Slc34a2, Sodium-dependent phosphate transport protein 2B in Mus musculus

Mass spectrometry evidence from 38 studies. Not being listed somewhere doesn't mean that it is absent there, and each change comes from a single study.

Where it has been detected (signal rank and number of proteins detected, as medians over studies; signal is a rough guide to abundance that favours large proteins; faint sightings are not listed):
  small intestine epithelium	rank 590 of 4200 (2 studies, 450 to 740)
  alveolar type 2 cells	rank 890 of 3700 (1 study)
  intestinal villus	rank 480 of 1000 (1 study)
  4-cell embryo	rank 1300 of 3600 (2 studies, 840 to 1700)
  lung	rank 1600 of 5800 (15 studies, middle half 1300 to 1800)
  type II pneumocytes	rank 930 of 1600 (1 study)
  intestine	rank 2300 of 7800 (2 studies, 1100 to 3400)
  lung tumor	rank 2200 of 5500 (1 study)
  late 2-cell embryo	rank 2200 of 5200 (2 studies, 1800 to 2600)
  ileum	rank 2500 of 6100 (1 study)
  8-cell embryo	rank 2000 of 3900 (2 studies, 1100 to 3000)
  small intestine	rank 2600 of 6000 (2 studies, 2200 to 3000)
  colon epithelial cells	rank 3900 of 7300 (2 studies, 3400 to 4500)
  intestinal epithelial cells	rank 4900 of 7300 (1 study)

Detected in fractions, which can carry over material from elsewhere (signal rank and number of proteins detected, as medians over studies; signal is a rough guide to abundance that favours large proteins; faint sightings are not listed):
  lung, extracellular vesicles	rank 180 of 2600 (1 study)
  lung, integral membranes	rank 410 of 2200 (1 study)
  intestine, integral membranes	rank 550 of 1900 (1 study)
  dermal microvascular endothelial cells, extracellular vesicles	rank 720 of 3300 (1 study)

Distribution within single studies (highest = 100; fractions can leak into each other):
  4-cell embryo 100, late 2-cell embryo 46, 8-cell embryo 42, morula 24, down to blastocyst 13
  lung 100, small intestine 92, large intestine 6

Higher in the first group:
  C. rodentium-attached vs non-attached cells, wild-type infection at 6 dpi — EpCAM+ colonic epithelial cells sorted from distal colon of C57BL/6 mice — 2.5x (n=3)
  C. rodentium-attached vs non-attached cells, CRM12 infection at 6 dpi — EpCAM+ colonic epithelial cells sorted from distal colon of C57BL/6 mice — 2.1x (n=3)
  4 weeks vs 1 week of age — kidney of C57BL/6J mice — 3.7x (n=10)
  sepsis-associated acute kidney injury vs sepsis without kidney injury, both 24 h after LPS — kidney of adult male C57BL/6 mice — quantified only in SA-AKI (n=6)
  late 2-cell embryo vs late 1-cell embryo — mouse oocytes and preimplantation embryos — quantified only in late 2-cell (n=3)
  osmotic stress (sucrose 450 mosm/L, 24 h) vs control medium, both Bpgm knockdown — mouse embryonic fibroblast (MEF) cells — quantified only in siBPGM osmotic (n=5)
  imiquimod with vehicle gel vs vehicle gel only — back skin of adult mice — 3.7x (n=6)

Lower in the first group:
  8-cell embryo vs 4-cell embryo — mouse oocytes and preimplantation embryos — 2.3x (n=3)
  wild-type Citrobacter rodentium infection vs uninfected — intestinal epithelial cells isolated from the colon of mice — 2.1x (n=2)
  bleomycin (21 days) vs PBS, in wild type — lung of adult C57BL/6J mice — 1.4x (n=3)
  morula vs 8-cell embryo — mouse oocytes and preimplantation embryos — 1.8x (n=3)

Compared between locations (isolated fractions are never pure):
  crypt region (Paneth cell-enriched) vs villi — laser-capture microdissected regions of mouse small intestine — quantified only in villi (n=3)
  epithelial cell-enriched fraction vs whole jejunum tissue — Mus musculus — 2.6x higher (n=9)